== MGAL_10B063881 (Serine/threonine-protein phosphatase) in Mytilus galloprovincialis ==

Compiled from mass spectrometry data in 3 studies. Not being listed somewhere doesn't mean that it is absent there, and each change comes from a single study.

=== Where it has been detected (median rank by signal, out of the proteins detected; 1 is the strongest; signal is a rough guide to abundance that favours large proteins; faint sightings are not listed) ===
- gill; #310 of 3600 (1 study)
- hemocytes; #250 of 1100 (1 study)
- oocytes; #590 of 2700 (1 study)